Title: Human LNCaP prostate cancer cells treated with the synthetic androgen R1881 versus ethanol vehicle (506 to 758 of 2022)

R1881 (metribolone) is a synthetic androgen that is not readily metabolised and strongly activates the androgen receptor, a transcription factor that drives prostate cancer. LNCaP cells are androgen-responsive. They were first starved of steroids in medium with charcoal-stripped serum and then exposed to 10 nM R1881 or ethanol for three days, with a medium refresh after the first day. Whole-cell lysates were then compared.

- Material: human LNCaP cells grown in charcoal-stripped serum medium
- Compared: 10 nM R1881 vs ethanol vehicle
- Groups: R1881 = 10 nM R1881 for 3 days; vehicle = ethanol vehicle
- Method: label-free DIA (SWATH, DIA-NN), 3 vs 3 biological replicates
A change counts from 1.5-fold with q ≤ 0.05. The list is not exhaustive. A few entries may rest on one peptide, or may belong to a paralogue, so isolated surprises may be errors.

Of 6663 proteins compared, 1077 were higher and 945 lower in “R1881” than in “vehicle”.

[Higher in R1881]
Symbol	Protein	Fold	q
SYT7	Synaptotagmin-7	2.5x	0.005
EEF2K	Eukaryotic elongation factor 2 kinase	2.5x	1e-06
EPS15	Epidermal growth factor receptor substrate 15	2.5x	1e-08
EIF2AK3	Eukaryotic translation initiation factor 2-alpha kinase 3	2.5x	1e-05
SLC67A1	Solute carrier family 67 member A1	2.4x	3e-06
MIPEP	Mitochondrial intermediate peptidase	2.4x	1e-08
SHROOM2	Protein Shroom2	2.4x	3e-08
BCL2L1	Bcl-2-like protein 1	2.4x	4e-07
CTSD	Cathepsin D	2.4x	1e-08
CNN2	Calponin-2	2.4x	2e-08
SLC2A4	Solute carrier family 2, facilitated glucose transporter member 4	2.4x	0.01
EML2	Echinoderm microtubule-associated protein-like 2	2.4x	2e-07
AKAP12	A-kinase anchor protein 12	2.4x	0.03
PYGB	Glycogen phosphorylase, brain form	2.4x	1e-08
BCL10	B-cell lymphoma/leukemia 10	2.4x	1e-05
STARD10	START domain-containing protein 10	2.4x	4e-07
USP33	Ubiquitin carboxyl-terminal hydrolase 33	2.4x	3e-05
SARG	Specifically androgen-regulated gene protein	2.4x	1e-08
GALNT1	Polypeptide N-acetylgalactosaminyltransferase 1	2.4x	5e-08
VPS26B	Vacuolar protein sorting-associated protein 26B	2.4x	1e-08
QSOX1	Sulfhydryl oxidase 1	2.4x	1e-06
ASB3	Ankyrin repeat and SOCS box protein 3	2.4x	0.002
ARFIP1	Arfaptin-1	2.4x	1e-08
SEC23B	Protein transport protein Sec23B	2.4x	1e-08
DHRS7	Dehydrogenase/reductase SDR family member 7	2.4x	1e-08
EML1	Echinoderm microtubule-associated protein-like 1	2.4x	2e-06
GALNT7	N-acetylgalactosaminyltransferase 7	2.4x	2e-08
ARR3	Arrestin-C	2.4x	0.003
AP4E1	AP-4 complex subunit epsilon-1	2.4x	0.0006
BHLHA15	Class A basic helix-loop-helix protein 15	2.4x	7e-05
ITGAV	Integrin alpha-V	2.4x	2e-08
TSPAN31	Tetraspanin-31	2.4x	0.004
H1-0	Histone H1.0	2.4x	1e-08
HLA-H	Putative HLA class I histocompatibility antigen, alpha chain H	2.4x	9e-05
RAB4B	Ras-related protein Rab-4B	2.4x	1e-05
PRKCD	Protein kinase C delta type	2.4x	2e-08
MGAT1	Alpha-1,3-mannosyl-glycoprotein 2-beta-N-acetylglucosaminyltransferase	2.4x	7e-06
MAP1LC3B2/MAP1LC3B	Microtubule-associated protein 1 light chain 3 beta 2	2.4x	2e-05
CDKN1B	Cyclin-dependent kinase inhibitor 1B	2.3x	0.0001
ABAT	4-aminobutyrate aminotransferase, mitochondrial	2.3x	2e-08
PPP2R5B	Serine/threonine-protein phosphatase 2A 56 kDa regulatory subunit beta isoform	2.3x	0.009
CREG1	Protein CREG1	2.3x	1e-05
STXBP5	Syntaxin-binding protein 5	2.3x	4e-05
CRIP2	Cysteine-rich protein 2	2.3x	1e-06
ALKBH6	Probable RNA/DNA demethylase ALKBH6	2.3x	2e-06
ACAA1	3-ketoacyl-CoA thiolase, peroxisomal	2.3x	2e-08
PGAP2	Acyltransferase PGAP2	2.3x	0.0001
APOL3	Apolipoprotein L3	2.3x	0.005
TMEM219	Insulin-like growth factor-binding protein 3 receptor	2.3x	0.0006
CLN3	Battenin	2.3x	0.0006
DAP	Death-associated protein 1	2.3x	0.0002
ST3GAL1	CMP-N-acetylneuraminate-beta-galactosamide-alpha-2,3-sialyltransferase 1	2.3x	2e-08
ORMDL2	ORM1-like protein 2	2.3x	8e-08
ATG101	Autophagy-related protein 101	2.3x	0.0001
TBC1D1	TBC1 domain family member 1	2.3x	3e-06
GGT1	Glutathione hydrolase 1 proenzyme	2.3x	1e-06
KIF13B	Kinesin-like protein KIF13B	2.3x	7e-06
IDI1	Isopentenyl-diphosphate Delta-isomerase 1	2.3x	3e-08
SYNJ1	Synaptojanin-1	2.3x	5e-06
LSS	Lanosterol synthase	2.3x	5e-08
SEZ6L2	Seizure 6-like protein 2	2.3x	0.0001
SPINT1	Kunitz-type protease inhibitor 1	2.3x	7e-08
RILP	Rab-interacting lysosomal protein	2.3x	0.004
CERT1	Ceramide transfer protein	2.3x	7e-08
PRSS8	Prostasin	2.3x	6e-05
GALNS	N-acetylgalactosamine-6-sulfatase	2.3x	6e-05
PLBD2	Putative phospholipase B-like 2	2.3x	8e-08
CASD1	N-acetylneuraminate (7)9-O-acetyltransferase	2.3x	3e-05
PLEKHA6	Pleckstrin homology domain-containing family A member 6	2.3x	8e-06
AMACR	Alpha-methylacyl-CoA racemase	2.3x	2e-08
CORO2A	Coronin-2A	2.3x	8e-07
SASH1	SAM and SH3 domain-containing protein 1	2.3x	2e-05
ELOVL1	Very long chain fatty acid elongase 1	2.3x	8e-08
KIF5C	Kinesin heavy chain isoform 5C	2.3x	4e-05
PRKCA	Protein kinase C alpha type	2.3x	0.005
MIA3	Transport and Golgi organization protein 1 homolog	2.3x	2e-08
ARRDC1	Arrestin domain-containing protein 1	2.3x	1e-06
STX3	Syntaxin-3	2.3x	2e-06
TLCD4	TLC domain-containing protein 4	2.3x	2e-05
EFNA1	Ephrin-A1	2.2x	0.001
C15orf61	Uncharacterized protein C15orf61	2.2x	8e-05
SLC17A5	Sialin	2.2x	0.001
RAB26	Ras-related protein Rab-26	2.2x	2e-05
TNFAIP8	Tumor necrosis factor alpha-induced protein 8	2.2x	0.0009
TUT7	Terminal uridylyltransferase 7	2.2x	4e-07
DERL1	Derlin-1	2.2x	4e-07
DDAH2	Putative hydrolase DDAH2	2.2x	6e-07
ST3GAL4	CMP-N-acetylneuraminate-beta-galactosamide-alpha-2,3-sialyltransferase 4	2.2x	0.0004
ALPK3	Alpha-protein kinase 3	2.2x	0.05
SEC24B	Protein transport protein Sec24B	2.2x	5e-08
SMPDL3A	Cyclic GMP-AMP phosphodiesterase SMPDL3A	2.2x	6e-05
VMP1	Vacuole membrane protein 1	2.2x	1e-06
ATP8B1	Phospholipid-transporting ATPase IC	2.2x	0.0001
ARSA	Arylsulfatase A	2.2x	6e-07
SPECC1	Cytospin-B	2.2x	3e-06
GOLGA2	Golgin subfamily A member 2	2.2x	5e-07
REEP5	Receptor expression-enhancing protein 5	2.2x	8e-08
KIAA0513	Uncharacterized protein KIAA0513	2.2x	0.0001
HK1	Hexokinase-1	2.2x	2e-08
FCHO2	F-BAR domain only protein 2	2.2x	0.0002
SMPD1	Sphingomyelin phosphodiesterase	2.2x	1e-06
DNAJC10	DnaJ homolog subfamily C member 10	2.2x	4e-07
GPCPD1	Glycerophosphocholine phosphodiesterase GPCPD1	2.2x	2e-06
BNIP3	BCL2/adenovirus E1B 19 kDa protein-interacting protein 3	2.2x	0.0006
COQ10B	Coenzyme Q-binding protein COQ10 homolog B, mitochondrial	2.2x	3e-05
RAB18	Ras-related protein Rab-18	2.2x	3e-08
DCAF8	DDB1- and CUL4-associated factor 8	2.2x	2e-07
TSC22D1	TSC22 domain family protein 1	2.2x	5e-05
PLA2G15	Lysosomal phospholipase A and acyltransferase	2.2x	6e-07
MAP9	Microtubule-associated protein 9	2.2x	3e-06
LMAN1	Protein ERGIC-53	2.2x	3e-08
SARAF	Store-operated calcium entry-associated regulatory factor	2.2x	2e-07
PACSIN2	Protein kinase C and casein kinase substrate in neurons protein 2	2.2x	3e-08
CARMIL1	F-actin-uncapping protein LRRC16A	2.2x	3e-06
GBA2	Non-lysosomal glucosylceramidase	2.2x	3e-05
SLC2A1	Solute carrier family 2, facilitated glucose transporter member 1	2.2x	2e-07
ATF3	Cyclic AMP-dependent transcription factor ATF-3	2.2x	0.003
CD151	CD151 antigen	2.2x	5e-07
TP53I11	Tumor protein p53-inducible protein 11	2.2x	3e-07
SPPL2A	Signal peptide peptidase-like 2A	2.2x	2e-07
TBC1D10A	TBC1 domain family member 10A	2.2x	1e-06
COBL	Protein cordon-bleu	2.1x	0.0009
CNDP2	Cytosolic non-specific dipeptidase	2.1x	4e-08
RDH11	Retinol dehydrogenase 11	2.1x	3e-08
EFCAB14	EF-hand calcium-binding domain-containing protein 14	2.1x	0.001
ERBIN	Erbin	2.1x	2e-06
EXOC6	Exocyst complex component 6	2.1x	2e-05

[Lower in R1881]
Gene	Protein name	Fold	q
PSIP1	PC4 and SFRS1-interacting protein	2.2x	2e-08
UBR7	Putative E3 ubiquitin-protein ligase UBR7	2.2x	2e-06
AS3MT	Arsenite methyltransferase	2.2x	6e-05
ATF7IP	Activating transcription factor 7-interacting protein 1	2.2x	0.0006
CCDC59	Thyroid transcription factor 1-associated protein 26	2.2x	0.0002
DDX55	ATP-dependent RNA helicase DDX55	2.2x	0.0001
ACBD6	Acyl-CoA-binding domain-containing protein 6	2.2x	0.003
FNDC10	Fibronectin type III domain-containing protein 10	2.2x	0.0008
RIPK2	Receptor-interacting serine/threonine-protein kinase 2	2.2x	0.002
NSMCE3	Non-structural maintenance of chromosomes element 3 homolog	2.2x	2e-05
BID	BH3-interacting domain death agonist	2.2x	3e-05
ESRRA	Steroid hormone receptor ERR1	2.2x	0.0001
CAD	Multifunctional protein CAD	2.2x	3e-08
THAP11	THAP domain-containing protein 11	2.2x	3e-05
PINX1	PIN2/TERF1-interacting telomerase inhibitor 1	2.2x	0.0003
PTPN13	Tyrosine-protein phosphatase non-receptor type 13	2.2x	0.01
LIN54	Protein lin-54 homolog	2.2x	0.0005
UHRF1	E3 ubiquitin-protein ligase UHRF1	2.2x	0.01
DHX40	Probable ATP-dependent RNA helicase DHX40	2.2x	5e-05
NCS1	Neuronal calcium sensor 1	2.2x	1e-05
POLR1A	DNA-directed RNA polymerase I subunit RPA1	2.2x	1e-07
NOPCHAP1	NOP protein chaperone 1	2.2x	3e-05
EED	Polycomb protein EED	2.2x	4e-06
RCN3	Reticulocalbin-3	2.2x	1e-05
SLC5A3	Sodium/myo-inositol cotransporter	2.1x	0.002
VTA1	Vacuolar protein sorting-associated protein VTA1 homolog	2.1x	3e-08
YEATS2	YEATS domain-containing protein 2	2.1x	0.02
FAM216A	Protein FAM216A	2.1x	4e-05
PDSS1	All trans-polyprenyl-diphosphate synthase PDSS1	2.1x	0.0002
LTV1	Protein LTV1 homolog	2.1x	3e-06
NSD2	Histone-lysine N-methyltransferase NSD2	2.1x	2e-05
SLC19A2	Thiamine transporter 1	2.1x	0.006
DDX31	ATP-dependent DNA helicase DDX31	2.1x	4e-06
TNIP1	TNFAIP3-interacting protein 1	2.1x	0.003
MCMBP	Mini-chromosome maintenance complex-binding protein	2.1x	1e-07
TLE3	Transducin-like enhancer protein 3	2.1x	3e-08
HAUS3	HAUS augmin-like complex subunit 3	2.1x	4e-05
ATP1B1	Sodium/potassium-transporting ATPase subunit beta-1	2.1x	4e-08
NOM1	Nucleolar MIF4G domain-containing protein 1	2.1x	0.0002
PIAS2	E3 SUMO-protein ligase PIAS2	2.1x	3e-05
PSRC1	Proline/serine-rich coiled-coil protein 1	2.1x	0.0005
UXT	Protein UXT	2.1x	0.002
BYSL	Bystin	2.1x	5e-08
SLX9	Ribosome biogenesis protein SLX9 homolog	2.1x	1e-06
SAMHD1	Deoxynucleoside triphosphate triphosphohydrolase SAMHD1	2.1x	2e-07
MBD3	Methyl-CpG-binding domain protein 3	2.1x	1e-06
DHX33	ATP-dependent RNA helicase DHX33	2.1x	0.01
ADGRL1	Adhesion G protein-coupled receptor L1	2.1x	0.05
ANKRD13A	Ankyrin repeat domain-containing protein 13A	2.1x	0.0002
PHGDH	D-3-phosphoglycerate dehydrogenase	2.1x	4e-08
LRWD1	Leucine-rich repeat and WD repeat-containing protein 1	2.1x	7e-05
POLR1G	DNA-directed RNA polymerase I subunit RPA34	2.1x	8e-08
C8orf33	UPF0488 protein C8orf33	2.1x	7e-07
NT5DC2	5'-nucleotidase domain-containing protein 2	2.1x	4e-08
UNG	Uracil-DNA glycosylase	2.1x	2e-06
PSPH	Phosphoserine phosphatase	2.1x	4e-08
MUTYH	Adenine DNA glycosylase	2.1x	2e-05
ENTR1	Endosome-associated-trafficking regulator 1	2.1x	0.0009
SAAL1	Protein SAAL1	2x	6e-06
TDP1	Tyrosyl-DNA phosphodiesterase 1	2x	1e-05
MAD2L2	Mitotic spindle assembly checkpoint protein MAD2B	2x	0.003
ESF1	ESF1 homolog	2x	2e-05
EXOSC7	Exosome complex component RRP42	2x	4e-08
PHLDA3	Pleckstrin homology-like domain family A member 3	2x	0.0003
DDX10	Probable ATP-dependent RNA helicase DDX10	2x	2e-06
UBAC1	Ubiquitin-associated domain-containing protein 1	2x	4e-05
MNAT1	CDK-activating kinase assembly factor MAT1	2x	0.0002
MTA1	Metastasis-associated protein MTA1	2x	1e-06
NOB1	RNA-binding protein NOB1	2x	2e-07
STXBP5L	Syntaxin-binding protein 5-like	2x	0.0001
NSUN6	tRNA (cytosine(72)-C(5))-methyltransferase NSUN6	2x	3e-05
CAB39L	Calcium-binding protein 39-like	2x	6e-08
IFT56	Intraflagellar transport protein 56	2x	0.01
FOXJ2	Forkhead box protein J2	2x	0.002
UNC119B	Protein unc-119 homolog B	2x	8e-07
NME7	Nucleoside diphosphate kinase homolog 7	2x	4e-06
BRAT1	Integrator complex assembly factor BRAT1	2x	2e-06
TCOF1	Treacle protein	2x	5e-08
DDX49	Probable ATP-dependent RNA helicase DDX49	2x	5e-07
WRAP53	Telomerase Cajal body protein 1	2x	0.001
DROSHA	Ribonuclease 3	2x	0.002
NAF1	H/ACA ribonucleoprotein complex non-core subunit NAF1	2x	0.0003
ADISSP	Adipose-secreted signaling protein	2x	2e-07
RNF138	E3 ubiquitin-protein ligase RNF138	2x	0.002
PDS5A	Sister chromatid cohesion protein PDS5 homolog A	2x	3e-07
UTP20	Small subunit processome component 20 homolog	2x	1e-07
METTL5	rRNA N(6)-adenosine-methyltransferase METTL5	2x	0.0001
EXOSC2	Exosome complex component RRP4	2x	2e-06
OAS3	2'-5'-oligoadenylate synthase 3	2x	4e-06
CINP	Cyclin-dependent kinase 2-interacting protein	2x	0.03
NAV1	Neuron navigator 1	2x	0.0002
CBS	Cystathionine beta-synthase	2x	5e-08
KNOP1	Lysine-rich nucleolar protein 1	2x	3e-06
DEK	Protein DEK	2x	2e-07
LSM5	U6 snRNA-associated Sm-like protein LSm5	2x	0.0007
GRWD1	Glutamate-rich WD repeat-containing protein 1	2x	6e-07
LYAR	Cell growth-regulating nucleolar protein	2x	3e-07
POLR1F	DNA-directed RNA polymerase I subunit RPA43	2x	9e-06
CHEK2	Serine/threonine-protein kinase Chk2	2x	1e-05
TMEM123	Porimin	2x	6e-08
DDX47	Probable ATP-dependent RNA helicase DDX47	2x	6e-08
PPID	Peptidyl-prolyl cis-trans isomerase D	2x	5e-07
MSL2	E3 ubiquitin-protein ligase MSL2	2x	0.002
PNO1	RNA-binding protein PNO1	2x	1e-05
SSBP3	Single-stranded DNA-binding protein 3	2x	0.008
CCDC88C	Protein Daple	2x	0.0008
SAC3D1	SAC3 domain-containing protein 1	2x	5e-05
NR2F2	COUP transcription factor 2	2x	0.007
L3MBTL2	Lethal(3)malignant brain tumor-like protein 2	2x	0.002
LCMT2	tRNA wybutosine-synthesizing protein 4	2x	5e-06
PUS7	Pseudouridylate synthase 7 homolog	2x	1e-06
C1D	Nuclear nucleic acid-binding protein C1D	2x	6e-06
ATXN7L3B	Ataxin-7-like protein 3B	2x	6e-06
H2AZ1/H2AZ2	Histone H2A.Z	2x	4e-06
TFRC	Transferrin receptor protein 1	2x	6e-08
STEAP3	Metalloreductase STEAP3	2x	0.0001
RBM6	RNA-binding protein 6	2x	0.004
EXOSC9	Exosome complex component RRP45	2x	5e-06
ZNHIT3	Zinc finger HIT domain-containing protein 3	2x	0.003
TOR3A	Torsin-3A	2x	1e-06
CEP97	Centrosomal protein of 97 kDa	2x	1e-05
DNMT3A	DNA (cytosine-5)-methyltransferase 3A	2x	0.002
TGS1	Trimethylguanosine synthase	2x	0.03
BRD3	Bromodomain-containing protein 3	2x	5e-06
DDX50	ATP-dependent RNA helicase DDX50	2x	1e-06
BDH2	Dehydrogenase/reductase SDR family member 6	2x	0.0002